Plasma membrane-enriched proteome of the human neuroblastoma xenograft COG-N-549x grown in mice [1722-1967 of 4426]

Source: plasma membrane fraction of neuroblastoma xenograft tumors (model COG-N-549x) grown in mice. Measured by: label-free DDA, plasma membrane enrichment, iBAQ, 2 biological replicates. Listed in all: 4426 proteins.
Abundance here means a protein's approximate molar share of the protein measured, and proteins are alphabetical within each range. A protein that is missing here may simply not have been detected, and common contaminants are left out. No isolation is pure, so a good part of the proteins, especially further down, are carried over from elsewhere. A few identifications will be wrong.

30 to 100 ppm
Gene	Usual location
ABHD12	endoplasmic reticulum
ACSL1	mitochondrion and peroxisome
ARPC1B	cytoplasm and cytoskeleton
ASRGL1	cytoplasm
CAB39	cytoplasm
CAMLG	endoplasmic reticulum
CAT	peroxisome
CELSR3	cell membrane
CLASP1	cytoplasm and cytoskeleton
CNNM4	cell membrane
DPYSL4	cytoplasm
EIF5B	cytoplasm
G6PC3	endoplasmic reticulum
GIT1	cytoplasm and synapse
GPSM1	cytoplasm and cytosol
HSP90AB4P	cytoplasm
ICA1	cytoplasm and cytosol
ITM2C	lysosome and cell membrane
KPNA6/KPNA5	
LMAN2L	endoplasmic reticulum and Golgi
LUC7L2	nucleus and nucleoplasm
MAP2	cytoplasm and cytoskeleton
MRPL12	mitochondrion
NCDN	cytoplasm and cytosol
NPDC1	membrane
NPR2	cell membrane
NUP210	nucleus and nuclear pore complex
PGAM2	
PLAA	nucleus and cytoplasm
PPP1CA	cytoplasm and nucleus
PPP6C	mitochondrion and cytoplasm
PTP4A1	cell membrane and early endosome
PUF60	nucleus
RAB6D	
SDF2L1	endoplasmic reticulum
SDHB	mitochondrion
STX8	membrane
TFAM	mitochondrion
TMED3	endoplasmic reticulum and Golgi
TMEM51	membrane
UBTD2	cytoplasm
VTI1B	early endosome membrane and late endosome membrane
YIPF6	Golgi

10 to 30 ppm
Gene name	Usual location
ABHD14B	cytoplasm and nucleus
ADPGK	secreted
AIDA	
AK3	mitochondrion
ALG2	endoplasmic reticulum
AOC3	cell membrane
AP3S1	Golgi and cytoplasmic vesicle membrane
ARHGEF7	cell junction and focal adhesion
ASPH	endoplasmic reticulum and sarcoplasmic reticulum membrane
ATG3	cytoplasm
ATG4B	cytoplasm and cytosol
ATL3	endoplasmic reticulum
ATOX1	
ATP2C1	Golgi
BAG6	cytoplasm and cytosol
BET1	endoplasmic reticulum and Golgi
BET1L	Golgi
BTN2A1	membrane
CADM4	membrane
CAMK2D	cell membrane and sarcolemma
CAMK2G	sarcoplasmic reticulum membrane
CAPG	nucleus and cytoplasm
CARS1	cytoplasm
CD99L2	cell membrane and cell junction
CHCHD6	mitochondrion
CHD4	nucleus and cytoplasm
CHMP4A	cytoplasmic vesicle membrane and late endosome membrane
CLCN7	lysosome
CSNK1G1	cytoplasm
CTNNBL1	nucleus and cytoplasm
CTSC	lysosome
CYBC1	endoplasmic reticulum
DDX21	nucleus and nucleolus
DENND4A	nucleus
DENR	cytoplasm
DNAJC10	endoplasmic reticulum
DNAJC7	cytoplasm and nucleus
DPY30	nucleus and Golgi
DYSF	cell membrane and sarcolemma
EIF4G2	
ELP2	cytoplasm and nucleus
EMC10	endoplasmic reticulum and secreted
EMC7	endoplasmic reticulum
ENAH	cytoplasm and cytoskeleton
ENPP1	cell membrane and basolateral cell membrane
ENSA	cytoplasm
EWSR1	nucleus and cytoplasm
EXOC5	cytoplasm and midbody
FAF1	nucleus
FAM114A2	
FAM241B	membrane
FAM98B	nucleus and cytoplasm
FBP1	
FGB	secreted
FKBP10	endoplasmic reticulum
FKBP5	cytoplasm and nucleus
FSD1	cytoplasm and cytoskeleton
FTO	nucleus and cytoplasm
FYN	cytoplasm and nucleus
GABARAPL2	cytoplasmic vesicle and autophagosome
GAMT	
GGT7	membrane
GID8	cytoplasm and nucleus
GLUD1/GLUD2	mitochondrion and endoplasmic reticulum
GMPS	cytoplasm and cytosol
GOSR1	Golgi
GPR89B/GPR89A	Golgi
HACD2	endoplasmic reticulum
HDAC2	nucleus and cytoplasm
HID1	cytoplasm and Golgi
HYAL2	cell membrane
IFT25	cell projection and cilium
IGSF8	cell membrane
IQGAP1	cell membrane and nucleus
ITGAV	cell membrane and cell junction
ITM2B	Golgi and cell membrane
KATNAL2	cytoplasm and cytoskeleton
KIF2A	cytoplasm and cytoskeleton
LAP3	cytoplasm
LASP1	cytoplasm and cell cortex
LCLAT1	endoplasmic reticulum
LGALS8	cytoplasmic vesicle and cytoplasm
LMBRD1	endoplasmic reticulum and lysosome
LMBRD2	cell membrane
LMF2	endoplasmic reticulum
LMNA	nucleus and nucleoplasm
LPGAT1	endoplasmic reticulum
LSM8	nucleus
LSS	endoplasmic reticulum
LY6H	cell membrane
MAP2K6	nucleus and cytoplasm
MAP4K4	cytoplasm
MAP6	cytoplasm and cytoskeleton
MFAP2	secreted and extracellular space
MFN2	mitochondrion
MINPP1	endoplasmic reticulum and secreted
MT-CO3	mitochondrion
MT1M/MT1X/MT1E/…	
MTX1	membrane and mitochondrion
MVB12B	endosome and late endosome membrane
MYL11	
NDUFA11	mitochondrion
NDUFA13	mitochondrion and nucleus
NDUFA7	mitochondrion
NDUFB11	mitochondrion
NDUFS7	mitochondrion
NECAP1	cytoplasmic vesicle and clathrin-coated vesicle membrane
NEK9	cytoplasm and nucleus
NENF	secreted and extracellular space
NUDT21	nucleus and cytoplasm
NUP155	nucleus and nuclear pore complex
OPA1	mitochondrion
OSBP	cytoplasm and cytosol
PCBP3	cytoplasm
PCDH1	cell junction and cell membrane
PDXP	cytoplasm and cytosol
PFAS	cytoplasm
PGM1	cytoplasm
PHYHIPL	
PI4KA	cytoplasm and cell membrane
PITPNA	cytoplasm and nucleus
PNOC	secreted
PPP2CB	cytoplasm and nucleus
PPP4C	cytoplasm and nucleus
PREP	cytoplasm
PRMT5	cytoplasm and nucleus
PRUNE1	cytoplasm and nucleus
PRXL2B	cytoplasm and cytosol
PSIP1	nucleus
PSPH	cytoplasm and cytosol
PTPN23	nucleus and cytoplasm
PTPRS	cell membrane and cell projection
QPRT	
RABIF	
RETREG2	endoplasmic reticulum
RFK	cytoplasm
RGS4	
RGS7	cytoplasm and cytosol
RIC8A	cytoplasm and cell cortex
RNPEP	secreted
SAR1B	endoplasmic reticulum and Golgi
SCAMP5	cell membrane and Golgi
SCOC	Golgi and cytoplasm
SDF2	secreted
SELENOS	endoplasmic reticulum and cytoplasm
SELENOT	endoplasmic reticulum
SEMA4C	postsynaptic density membrane and cytoplasmic vesicle
SEPTIN8	cytoplasm and cytoskeleton
SETDB1	nucleus and cytoplasm
SF3B6	nucleus
SLC10A4	cell membrane
SLC12A2	basolateral cell membrane
SLC23A2	cell membrane
SLC25A14	mitochondrion
SLC26A2	cell membrane and apical cell membrane
SMARCE1	nucleus
SNRPC	nucleus
SNX27	early endosome membrane and cytoplasm
SNX4	early endosome membrane
SRPRA	endoplasmic reticulum
SRSF10	nucleus and cytoplasm
STEAP3	endosome membrane
STUB1	cytoplasm and nucleus
STX18	endoplasmic reticulum and Golgi
STX3	apical cell membrane and nucleus
STX5	endoplasmic reticulum and Golgi
TANC2	cell projection and dendritic spine
TBCE	cytoplasm and cytoskeleton
TIMM23/TIMM23B	mitochondrion
TIMM50	mitochondrion and nucleus
TIMP2	secreted
TMEFF1	cell membrane
TMEM127	cell membrane and cytoplasm
TMEM179B	membrane
TMEM50A	membrane
TMEM50B	endoplasmic reticulum and Golgi
TMEM9	lysosome and late endosome membrane
TMX2	endoplasmic reticulum and mitochondrion
TOM1	cytoplasm and endosome membrane
TOR1AIP1	nucleus
TPM1	cytoplasm and cytoskeleton
TRA2B	nucleus
TTLL12	cytoplasm and midbody
TTYH3	cell membrane
TUBA4A	cytoplasm and cytoskeleton
TWF1	cytoplasm and cytoskeleton
TXNRD1	cytoplasm and nucleus
UBA3	
UBA52/UBB/UBC	cytoplasm and nucleus
UBE2E3	nucleus and cytoplasm
UBQLN2	cytoplasm and nucleus
UCK2	
UFC1	
UFL1	endoplasmic reticulum and cytoplasm
UMPS	
UNC13D	cytoplasm and membrane
UROD	cytoplasm and cytosol
USP7	nucleus and cytoplasm
VPS37C	late endosome membrane
VPS4A	late endosome membrane and midbody
XPO7	cytoplasm and nucleus
ZNF428	
ZW10	cytoplasm and endoplasmic reticulum